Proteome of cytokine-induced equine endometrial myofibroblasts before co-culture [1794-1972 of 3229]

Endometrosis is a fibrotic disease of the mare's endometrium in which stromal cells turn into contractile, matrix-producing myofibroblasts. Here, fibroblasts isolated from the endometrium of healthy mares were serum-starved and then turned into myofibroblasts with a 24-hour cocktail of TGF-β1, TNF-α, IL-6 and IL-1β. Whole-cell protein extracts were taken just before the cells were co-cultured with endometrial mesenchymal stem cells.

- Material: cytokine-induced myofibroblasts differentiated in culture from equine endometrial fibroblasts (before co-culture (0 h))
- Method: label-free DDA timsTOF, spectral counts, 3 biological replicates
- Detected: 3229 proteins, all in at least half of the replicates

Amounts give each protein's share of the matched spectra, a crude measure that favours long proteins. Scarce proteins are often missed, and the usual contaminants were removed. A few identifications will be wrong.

1794. VAMP5, Vesicle associated membrane protein 5 [A0A9L0T5F8]  120 ppm
1795. PFDN5, Prefoldin subunit 5 [A0A3Q2I677]  120 ppm
1796. CBX5, Chromobox 5 [F6UM66]  120 ppm
1797. HMBS, hydroxymethylbilane synthase [A0A3Q2H2I1]  120 ppm
1798. RPL27A, Large ribosomal subunit protein uL15 [A0A9L0TH67]  120 ppm
1799. NUP62, Nucleoporin 62 [A0A9L0TKC2]  120 ppm
1800. FAM98A, Family with sequence similarity 98 member A [A0A3Q2LHB5]  120 ppm
1801. LOC100147364, 2-iminobutanoate/2-iminopropanoate deaminase [F7A6J6]  120 ppm
1802. PEF1, Peflin [A0A9L0R1Q1]  120 ppm
1803. PSMG1, Proteasome assembly chaperone 1 [A0A3Q2HGG8]  120 ppm
1804. DBI, Acyl-CoA-binding protein [A0A5F5PJZ0]  120 ppm
1805. UBE2Z, Ubiquitin-conjugating enzyme E2 Z [F6U401]  120 ppm
1806. PSIP1, PC4 and SFRS1-interacting protein [A0A5F5PKW7]  120 ppm
1807. A0A3Q2KWQ4, Costars family protein ABRACL  120 ppm
1808. EXOC8, Exocyst complex component 8 [F6YSE4]  120 ppm
1809. STUB1, E3 ubiquitin-protein ligase CHIP [F7DNP2]  120 ppm
1810. CELF1, CUGBP Elav-like family member 1 [A0A3Q2GSP0]  120 ppm
1811. TSG101, Tumor susceptibility 101 [A0A9L0RHA1]  120 ppm
1812. OSBP, Oxysterol binding protein [F6Y6W9]  120 ppm
1813. IFIT5, Interferon induced protein with tetratricopeptide repeats 5 [A0A3Q2I937]  120 ppm
1814. NDUFB4, NADH dehydrogenase [ubiquinone] 1 beta subcomplex subunit 4 [A0A9L0RIM7]  120 ppm
1815. H2AZ2, Histone H2A [A0A5F5PRD9]  120 ppm
1816. RPS24, 40S ribosomal protein S24 [A0A5F5PPH2]  120 ppm
1817. IL11, Interleukin 11 [A0A9L0SKJ6]  120 ppm
1818. HM13, Histocompatibility minor 13 [A0A3Q2KKI1]  120 ppm
1819. ITM2B, Integral membrane protein 2 [A0A9L0S909]  120 ppm
1820. AASDHPPT, L-aminoadipate-semialdehyde dehydrogenase-phosphopantetheinyl transferase [A0A3Q2I5I3]  120 ppm
1821. RRAS2, RAS related 2 [A0A3Q2GVE7]  120 ppm
1822. EIF5B, Eukaryotic translation initiation factor 5B [A0A5F5PU41]  120 ppm
1823. RRS1, Ribosome biogenesis regulatory protein [F6PSS0]  120 ppm
1824. GNAI3, Guanine nucleotide-binding protein G(i) subunit alpha-3 [F7B435]  120 ppm
1825. HSDL2, Hydroxysteroid dehydrogenase-like protein 2 [A0A3Q2HGF8]  120 ppm
1826. ARHGEF1, Rho guanine nucleotide exchange factor 1 [A0A3Q2H3Z7]  120 ppm
1827. MPI, Mannose-6-phosphate isomerase [A0A3Q2GXF5]  120 ppm
1828. NOP16, Nucleolar protein 16 [F6WGA8]  120 ppm
1829. TMED1, Transmembrane emp24 domain-containing protein 1 [F6YEA3]  120 ppm
1830. H2AC5, Histone H2A [A0A3Q2HUU3]  120 ppm
1831. SWAP70, Switching B cell complex subunit SWAP70 [A0A9L0RIR4]  120 ppm, detected in 2 of 3
1832. UCHL5, Ubiquitin carboxyl-terminal hydrolase [A0A5F5PYL8]  120 ppm
1833. NMRAL1, NmrA-like family domain-containing protein 1 [A0A9L0S854]  120 ppm
1834. SETD7, Histone-lysine N-methyltransferase SETD7 [A0A3Q2KSV8]  120 ppm
1835. PPP1R2, Protein phosphatase inhibitor 2 [A0A9L0S9N5]  120 ppm
1836. VPS29, Vacuolar protein sorting-associated protein 29 [A0A3Q2HL64]  120 ppm
1837. RPL29, 60S ribosomal protein L29 [F7DCZ5]  120 ppm
1838. NPEPL1, Aminopeptidase like 1 [A0A3Q2GSY8]  120 ppm
1839. RENBP, N-acylglucosamine 2-epimerase [F7B0V7]  120 ppm
1840. SERINC1, Serine incorporator 1 [A0A3Q2HJC4]  120 ppm
1841. SSH3, protein-serine/threonine phosphatase [F6VQ75]  120 ppm
1842. CCDC6, Coiled-coil domain containing 6 [F7B0X3]  120 ppm
1843. ATP6V0D1, ATPase H+ transporting V0 subunit d1 [A0A9L0R7W8]  120 ppm
1844. BPGM, Phosphoglycerate mutase [A0A3Q2GYP3]  120 ppm
1845. SNRPF, Sm protein F [A0A9L0SEY9]  120 ppm
1846. CHMP5, Charged multivesicular body protein 5 [A0A5F5PNR8]  120 ppm
1847. SLC39A14, Metal cation symporter ZIP14 [A0A3Q2H0Y1]  120 ppm
1848. NPLOC4, NPL4 homolog, ubiquitin recognition factor [A0A9L0T901]  120 ppm
1849. PDS5A, PDS5 cohesin associated factor A [A0A3Q2HDQ8]  120 ppm
1850. TBC1D10A, TBC1 domain family member 10A [A0A9L0S921]  120 ppm
1851. NCLN, BOS complex subunit NCLN [A0A3Q2GUZ9]  120 ppm
1852. HARS1, Histidine--tRNA ligase, cytoplasmic [A0A5F5PL79]  120 ppm
1853. HSD17B12, Very-long-chain 3-oxoacyl-CoA reductase [A0A9L0SMX9]  120 ppm
1854. PHF5A, PHD finger protein 5A [A0A9L0S2Q2]  120 ppm
1855. CXCL6, C-X-C motif chemokine 6 [Q8MIN2]  120 ppm
1856. UBL4A, Ubiquitin-like protein 4A [F7AGG0]  120 ppm
1857. REELD1, Reeler domain containing 1 [A0A9L0SHV9]  120 ppm
1858. POFUT2, GDP-fucose protein O-fucosyltransferase 2 [A0A3Q2KSB0]  120 ppm
1859. CAMK1D, Calcium/calmodulin dependent protein kinase ID [A0A9L0RT02]  120 ppm
1860. PPP1R9B, Protein phosphatase 1 regulatory subunit 9B [A0A9L0RRK5]  120 ppm
1861. GBP1, Guanylate binding protein 1 [A0A5F5PZ45]  120 ppm
1862. GPX7, Glutathione peroxidase [F6TY38]  120 ppm
1863. A0A3Q2HA38, N-acylneuraminate cytidylyltransferase  110 ppm
1864. AOC2, Proteasome activator complex subunit 3 [A0A3Q2GUF9]  110 ppm, detected in 2 of 3
1865. DAG1, Dystroglycan 1 [A0A9L0RM40]  110 ppm
1866. ECI1, Enoyl-CoA delta isomerase 1 [A0A9L0T0L9]  110 ppm
1867. UBLCP1, Ubiquitin-like domain-containing CTD phosphatase 1 [A0A9L0R8C1]  110 ppm
1868. ERGIC1, Endoplasmic reticulum-Golgi intermediate compartment protein [A0A3Q2H3A0]  110 ppm
1869. FBXO6, F-box protein 6 [A0A9L0RMI6]  110 ppm
1870. GRB10, Growth factor receptor bound protein 10 [A0A3Q2I8Z8]  110 ppm
1871. TSTD3, Sulfurtransferase [F6XRG6]  110 ppm
1872. FAF2, Fas associated factor family member 2 [A0A9L0QZW6]  110 ppm
1873. NRBP1, Nuclear receptor binding protein 1 [A0A3Q2I4K8]  110 ppm
1874. PTGIS, Prostacyclin synthase [F6YMG4]  110 ppm
1875. SH3BGRL3, SH3 domain-binding glutamic acid-rich-like protein 3 [A0A0B4J1B8]  110 ppm
1876. LOC100054201, Prothymosin alpha [F7B9D3]  110 ppm
1877. RASA1, RAS p21 protein activator 1 [A0A5F5Q1M2]  110 ppm
1878. DNASE1L1, Deoxyribonuclease-1-like 1 [F6QK77]  110 ppm
1879. COPS7A, COP9 signalosome subunit 7A [A0A3Q2I711]  110 ppm
1880. RTN3, Reticulon [A0A3Q2HG95]  110 ppm
1881. ACSL1, Long-chain-fatty-acid--CoA ligase [A0A5F5PP28]  110 ppm
1882. ITM2C, Integral membrane protein 2C [F6WLL4]  110 ppm
1883. METTL1, tRNA (guanine-N(7)-)-methyltransferase [F6XIX5]  110 ppm
1884. TULP3, TUB like protein 3 [A0A3Q2GU60]  110 ppm
1885. DECR1, 2,4-dienoyl-CoA reductase [(3E)-enoyl-CoA-producing] [F6YPT0]  110 ppm
1886. LOC115945182, Histone H3 [A0A5F5PP78]  110 ppm
1887. TMEM65, Transmembrane protein 65 [A0A3Q2KU82]  110 ppm
1888. NTAN1, N-terminal asparagine amidase [A0A3Q2GXG5]  110 ppm
1889. MIX23, Protein MIX23 [A0A9L0RAZ8]  110 ppm
1890. EPN1, Epsin 1 [A0A5F5PNH6]  110 ppm
1891. MATR3, Matrin 3 [A0A3Q2H0Y6]  110 ppm
1892. ISY1, ISY1 splicing factor homolog [A0A9L0S266]  110 ppm
1893. BORCS5, BLOC-1-related complex subunit 5 [A0A3Q2H113]  110 ppm
1894. CARHSP1, Calcium regulated heat stable protein 1 [A0A9L0S6S5]  110 ppm
1895. AP1S2, AP complex subunit sigma [A0A9L0R3C4]  110 ppm
1896. RAB35, RAB35, member RAS onco family [A0A9L0SEM2]  110 ppm
1897. SYNPO, Synaptopodin [A0A9L0TD43]  110 ppm
1898. MTCH2, Mitochondrial carrier 2 [A0A3Q2HDN7]  110 ppm
1899. ABHD14B, Putative protein-lysine deacylase ABHD14B [F7BK45]  110 ppm
1900. GUK1, guanylate kinase [F6UI93]  110 ppm
1901. COPS8, COP9 signalosome subunit 8 [A0A5F5PPL2]  110 ppm
1902. SGSH, N-sulfoglucosamine sulfohydrolase [F6RC31]  110 ppm
1903. A0A3Q2H709, Ig-like domain-containing protein  110 ppm
1904. ECHDC1, Ethylmalonyl-CoA decarboxylase [A0A3Q2ICQ1]  110 ppm
1905. GTF2F2, General transcription factor IIF subunit 2 [A0A3Q2H1Q9]  110 ppm
1906. ZFAND2B, Zinc finger AN1-type containing 2B [A0A3Q2H6D5]  110 ppm
1907. EMC1, ER membrane protein complex subunit 1 [A0A5F5PNY3]  110 ppm
1908. CCN1, CCN family member 1 [F6RUJ8]  110 ppm
1909. PYCR3, Pyrroline-5-carboxylate reductase 3 [A0A9L0TLW4]  110 ppm
1910. ARL2, ADP-ribosylation factor-like protein 2 [A0A9L0RU58]  110 ppm
1911. IGFBP5, Insulin-like growth factor-binding protein 5 [F7ALY5]  110 ppm
1912. OXCT1, Succinyl-CoA:3-ketoacid-coenzyme A transferase [A0A3Q2GTM3]  110 ppm
1913. CPD, Carboxypeptidase D [A0A3Q2GVB6]  110 ppm
1914. FUT8, Alpha-(1,6)-fucosyltransferase [A0A9L0TD62]  110 ppm
1915. HNRNPA0, Heterogeneous nuclear ribonucleoprotein A0 [A0A3Q2I5N9]  110 ppm
1916. LIN7A, Protein lin-7 homolog [A0A3Q2HAM8]  110 ppm
1917. TM9SF3, Transmembrane 9 superfamily member [F7BAR6]  110 ppm
1918. DYNLT1, Dynein light chain Tctex-type 1 [A0A3Q2GUB9]  110 ppm
1919. NIPSNAP2, Nipsnap homolog 2 [A0A9L0T026]  110 ppm
1920. NTAQ1, Protein N-terminal glutamine amidohydrolase [A0A3Q2I1U5]  110 ppm
1921. PTP4A2, Protein tyrosine phosphatase 4A2 [A0A9L0R8Z1]  110 ppm
1922. MYO18A, Myosin XVIIIA [A0A3Q2HTL6]  110 ppm
1923. LRRFIP2, Leucine-rich repeat flightless-interacting protein 2 [A0A3Q2GUA6]  110 ppm
1924. MYH14, Myosin heavy chain 14 [A0A3Q2H006]  110 ppm
1925. CBFB, Core-binding factor subunit beta [A0A5F5PUZ4]  110 ppm
1926. H1-0, Histone H1.0 [A0A3Q2I5B1]  110 ppm
1927. AP1B1, AP complex subunit beta [A0A9L0TQP3]  110 ppm
1928. TMEM214, Transmembrane protein 214 [A0A5F5PH27]  110 ppm
1929. CDIPT, CDP-diacylglycerol--inositol 3-phosphatidyltransferase [A0A3Q2IBZ9]  110 ppm
1930. STX5, Syntaxin 5 [A0A9L0R209]  110 ppm
1931. PPIC, Peptidyl-prolyl cis-trans isomerase [A0A9L0RY15]  110 ppm
1932. ATOSA, Atos homolog A [A0A5F5PP39]  110 ppm
1933. IRF2BP2, Interferon regulatory factor 2 binding protein 2 [A0A9L0TNK8]  110 ppm
1934. TM9SF4, Transmembrane 9 superfamily member [A0A5F5PZM7]  110 ppm
1935. NUDCD2, NudC domain containing 2 [A0A9L0RYB8]  110 ppm
1936. JMJD6, Bifunctional arginine demethylase and lysyl-hydroxylase JMJD6 [A0A3Q2HGE1]  110 ppm
1937. HINT1, Adenosine 5'-monophosphoramidase HINT1 [A0A5F5PY70]  110 ppm
1938. NUDT3, diphosphoinositol-polyphosphate diphosphatase [A0A9L0RH04]  110 ppm
1939. TECR, very-long-chain enoyl-CoA reductase [A0A9L0SIS4]  110 ppm
1940. ADO, 2-aminoethanethiol dioxygenase [A0A3Q2HM22]  110 ppm
1941. RPA1, Replication protein A subunit [A0A9L0RJG4]  110 ppm
1942. AIFM1, Apoptosis inducing factor mitochondria associated 1 [A0A5F5PMZ3]  100 ppm
1943. FNDC3B, Fibronectin type III domain containing 3B [A0A3Q2GUK5]  100 ppm
1944. PRCP, Prolylcarboxypeptidase [F6UJZ8]  100 ppm
1945. PNKP, Polynucleotide kinase 3'-phosphatase [A0A5F5PG68]  100 ppm
1946. PURB, Purine rich element binding protein B [A0A3Q2IBS2]  100 ppm
1947. RAB13, Ras-related protein Rab-13 [F6YLP8]  100 ppm
1948. DPM1, Dolichol-phosphate mannosyltransferase subunit 1 [A0A9L0SUC0]  100 ppm
1949. WNT5A, Protein Wnt [A0A9L0THF2]  100 ppm
1950. GIGYF2, GRB10 interacting GYF protein 2 [A0A9L0QXW6]  100 ppm
1951. MFRP, Membrane frizzled-related protein [A0A9L0SZB2]  100 ppm
1952. MGLL, Monoglyceride lipase [A0A3Q2HH66]  100 ppm
1953. STX4, Syntaxin 4 [A0A9L0RFH8]  100 ppm
1954. VKORC1L1, vitamin-K-epoxide reductase (warfarin-sensitive) [A0A9L0TGR4]  100 ppm
1955. IGFBP7, Insulin like growth factor binding protein 7 [F6RIZ2]  100 ppm
1956. SMNDC1, Survival of motor neuron-related-splicing factor 30 [A0A3Q2HLD0]  100 ppm
1957. HGH1, Protein HGH1 homolog [A0A9L0R0F1]  100 ppm
1958. DPF2, Double PHD fingers 2 [F6WJQ4]  100 ppm
1959. PAIP1, Poly(A) binding protein interacting protein 1 [A0A3Q2LS30]  100 ppm
1960. DNASE2, Deoxyribonuclease-2-alpha [F7BNI3]  100 ppm
1961. TBL2, Transducin beta like 2 [A0A5F5PL99]  100 ppm
1962. USP7, Ubiquitin carboxyl-terminal hydrolase 7 [A0A3Q2GWN6]  100 ppm
1963. CDK5RAP3, CDK5 regulatory subunit associated protein 3 [A0A3Q2H1U8]  100 ppm
1964. RNF126, RING-type E3 ubiquitin transferase [H9H038]  100 ppm
1965. NHLRC2, NHL repeat containing 2 [A0A3Q2HYV5]  100 ppm
1966. KGD4, Mitochondrial ribosomal protein S36 [A0A5F5PFM2]  100 ppm
1967. SPAG7, Sperm associated antigen 7 [A0A5F5PEJ5]  100 ppm
1968. NDUFS6, NADH:ubiquinone oxidoreductase subunit S6 [F6XVS1]  100 ppm
1969. RPS27L, 40S ribosomal protein S27 [A0A5F5PYS6]  100 ppm
1970. LRP10, LDL receptor related protein 10 [F6UGF3]  100 ppm
1971. HAT1, Histone acetyltransferase type B catalytic subunit [A0A3Q2GV84]  100 ppm
1972. ACSL3, long-chain-fatty-acid--CoA ligase [A0A9L0TSB0]  100 ppm